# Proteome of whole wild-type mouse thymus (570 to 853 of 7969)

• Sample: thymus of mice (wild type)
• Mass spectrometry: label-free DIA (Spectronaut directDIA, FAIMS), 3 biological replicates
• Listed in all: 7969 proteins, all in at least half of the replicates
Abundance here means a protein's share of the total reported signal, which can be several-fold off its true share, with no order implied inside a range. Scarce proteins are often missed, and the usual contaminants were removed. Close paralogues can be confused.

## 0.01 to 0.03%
Abcf1 [Q6P542]; Acadl [P51174]; Acadm [P45952]; Acin1 [Q9JIX8]; Acly [Q91V92]; Actl6a [Q9Z2N8]; Actr1b [Q8R5C5]; Adk [P55264]; Ahnak [E9Q616]; Akr1a1 [Q9JII6]; Aldh3a2 [P47740]; Aldh9a1 [Q9JLJ2]; Anxa7 [Q07076]; Ap1b1 [O35643]; Ap2b1 [Q9DBG3]; Apoe [P08226]; Arcn1 [Q5XJY5]; Arf4 [P61750]; Arhgap45 [Q3TBD2]; Arhgef1 [Q61210]; Arl8a [Q8VEH3]; Ass1 [P16460]; Atp2a2 [O55143]; Atp6v1a [P50516]; Bcat2 [O35855]; Bdh1 [Q80XN0]; Birc6 [O88738].
Bsg [P18572]; Bzw1 [Q9CQC6]; Bzw2 [Q91VK1]; C1qbp [O35658]; Cacybp [Q9CXW3]; Cad [B2RQC6]; Calu [O35887]; Cand1 [Q6ZQ38]; Capn1 [O35350]; Capns1 [O88456]; Capza2 [P47754]; Cat [P24270]; Cbx5 [Q61686]; Ccar2 [Q8VDP4]; Cd74 [P04441]; Cd8b [P10300]; Chchd3 [Q9CRB9]; Chd3 [B1AR17]; Chd4 [Q6PDQ2]; Cmpk1 [Q9DBP5]; Cnn3 [Q9DAW9]; Col1a2 [Q01149]; Comt [O88587]; Copa [Q8CIE6]; Copb1 [Q9JIF7]; Coro7 [Q9D2V7]; Cpne1 [Q8C166].
Cpsf6 [Q6NVF9]; Cse1l [Q9ERK4]; Csk [P41241]; Ctnnbl1 [Q9CWL8]; Ctsl [P06797]; Ctsz [Q9WUU7]; Cyb5b [Q9CQX2]; Dcps [Q9DAR7]; Ddb1 [Q3U1J4]; Ddx1 [Q91VR5]; Ddx19a [Q61655]; Ddx39a [Q8VDW0]; Ddx46 [Q569Z5]; Ddx6 [P54823]; Dkc1 [Q9ESX5]; Dnaja1 [P63037]; Dnaja2 [Q9QYJ0]; Dnajc8 [Q6NZB0]; Dnajc9 [Q91WN1]; Dnm2 [P39054]; Dync1h1 [Q9JHU4]; Echs1 [Q8BH95]; Eif1b [Q9CXU9]; Eif3a [P23116]; Eif3g [Q9Z1D1]; Eif3i [Q9QZD9]; Eif3j1/Eif3j2 [Q3UGC7].
Eif3k [Q9DBZ5]; Eif3l [Q8QZY1]; Eif5 [P59325]; Eif6 [O55135]; Enpep [P16406]; Eprs1 [Q8CGC7]; Erap1 [Q9EQH2]; Erp29 [P57759]; Esyt1 [Q3U7R1]; Etf1 [Q8BWY3]; Farsb [Q9WUA2]; Fbn1 [Q61554]; Fen1 [P39749]; Fgg [Q8VCM7]; Flnc [Q8VHX6]; Ftl1 [P29391]; Galk1 [Q9R0N0]; Gars1 [Q9CZD3]; Gimap4 [Q99JY3]; Glod4 [Q9CPV4]; Gmps [Q3THK7]; Got1 [P05201]; Gpx4 [O70325]; Grap2 [O89100]; Grb2 [Q60631]; Gspt1 [Q8R050]; Gstm2 [P15626].
H2-Aa [P01910]; Hars1 [Q61035]; Hcfc1 [Q61191]; Hk1 [P17710]; Hnrnph2 [P70333]; Hpcal1 [P62748]; Hpx [Q91X72]; Hsd17b12 [O70503]; Hsd17b4 [P51660]; Hsph1 [Q61699]; Hyou1 [Q9JKR6]; Il16 [O54824]; Ilf2 [Q9CXY6]; Immt [Q8CAQ8]; Isoc1 [Q91V64]; Itgal [P24063]; Itgb2 [P11835]; Itpr1 [P11881]; Kpna3 [O35344]; Lap3 [Q9CPY7]; Lasp1 [Q61792]; Lima1 [Q9ERG0]; Lman2 [Q9DBH5]; Lsm2 [O35900]; Lsm8 [Q6ZWM4]; Mapk1 [P63085]; Mapre1 [Q61166].
Mat2a [Q3THS6]; Mbnl1 [Q9JKP5]; Msh6 [P54276]; Mta2 [Q9R190]; Mtap [Q9CQ65]; Mtdh [Q80WJ7]; Myh14 [Q6URW6]; Nans [Q99J77]; Nap1l1 [P28656]; Nars1 [Q8BP47]; Ndufa13 [Q9ERS2]; Ndufs1 [Q91VD9]; Ndufs3 [Q9DCT2]; Ndufv1 [Q91YT0]; Nedd8 [P29595]; Nherf1 [P70441]; Nolc1 [E9Q5C9]; Nop58 [Q6DFW4]; Npc2 [Q9Z0J0]; Npm3 [Q9CPP0]; Nsfl1c [Q9CZ44]; Numa1 [E9Q7G0]; Nutf2 [P61971]; Oat [P29758]; Ola1 [Q9CZ30]; Otub1 [Q7TQI3]; Pabpn1 [Q8CCS6].
Pafah1b1 [P63005]; Pak2 [Q8CIN4]; Pdcd10 [Q8VE70]; Pdcd4 [Q61823]; Pdcd6 [P12815]; Pdcd6ip [Q9WU78]; Pdha1 [P35486]; Pdia4 [P08003]; Pfas [Q5SUR0]; Pfkl [P12382]; Ppp1cb [P62141]; Prdx3 [P20108]; Prep [Q9QUR6]; Prg2 [Q61878]; Prkaca [P05132]; Prmt1 [Q9JIF0]; Prpf8 [Q99PV0]; Prps1 [Q9D7G0]; Prps2 [Q9CS42]; Prss16 [Q9QXE5]; Psap [Q61207]; Psip1 [Q99JF8]; Psmb7 [P70195]; Psmc1 [P62192]; Psmc2 [P46471]; Psmc4 [P54775]; Psmc6 [P62334].
Psmd1 [Q3TXS7]; Psmd11 [Q8BG32]; Psmd12 [Q9D8W5]; Psmd13 [Q9WVJ2]; Psmd2 [Q8VDM4]; Psmd3 [P14685]; Psmd7 [P26516]; Psme3 [P61290]; Ptpa [P58389]; Puf60 [Q3UEB3]; Pygb [Q8CI94]; Pygl [Q9ET01]; Pzp [Q61838]; Rab14 [Q91V41]; Rab1a [P62821]; Rab5c [P35278]; Rab6a [P35279]; Rangap1 [P46061]; Rars1 [Q9D0I9]; Raver1 [Q9CW46]; Rbbp7 [Q60973]; Rbm3 [O89086]; Rbmxl1 [Q91VM5]; Rlf [A2A7F4]; Rnh1 [Q91VI7]; Rpa3 [Q9CQ71]; Rpl29 [P47915].
Rpl37a [P61514]; Rps15 [P62843]; Rps27 [Q6ZWU9]; Rps29 [P62274]; Rps4x [P62702]; Rps6ka1 [P18653]; Rras [P10833]; Rtcb [Q99LF4]; Ruvbl1 [P60122]; S100a13 [P97352]; Sae1 [Q9R1T2]; Safb [D3YXK2]; Safb2 [Q80YR5]; Serpina1b [P22599]; Serpinb1a [Q9D154]; Sf3a1 [Q8K4Z5]; Sf3a3 [Q9D554]; Sf3b6 [P59708]; Sh3bgrl [Q9JJU8]; Shmt1 [P50431]; Slc25a11 [Q9CR62]; Slc25a13 [Q9QXX4]; Smarca5 [Q91ZW3]; Smarcc1 [P97496]; Smc1a [Q9CU62]; Snd1 [Q78PY7]; Snrnp200 [Q6P4T2].
Snrnp40 [Q6PE01]; Snrpa [Q62189]; Snu13 [Q9D0T1]; Sp100 [O35892]; Sptbn1 [Q62261]; Srrm2 [Q8BTI8]; Srsf5 [O35326]; Ssr1 [Q9CY50]; Ssr4 [Q62186]; Stat5b [P42232]; Stmn1 [P54227]; Sucla2 [Q9Z2I9]; Suclg1 [Q9WUM5]; Supt16h [Q920B9]; Tap1 [P21958]; Tbca [P48428]; Tcof1 [O08784]; Themis [Q8BGW0]; Thrap3 [Q569Z6]; Tma7 [Q8K003]; Tmed10 [Q9D1D4]; Tmed9 [Q99KF1]; Top1 [Q04750]; Trap1 [Q9CQN1]; Tsn [Q62348]; Ttr [P07309]; Tuba4a [P68368].
Txnl1 [Q8CDN6]; Txnrd1 [Q9JMH6]; U2af1 [Q9D883]; Uba2 [Q9Z1F9]; Ube2k [P61087]; Ube2l3 [P68037]; Ube2m [P61082]; Ubtf [P25976]; Uqcrh [P99028]; Usp5 [P56399]; Vps35 [Q9EQH3]; Wars1 [P32921]; Xpo1 [Q6P5F9]; Zdbf2 [Q5SS00].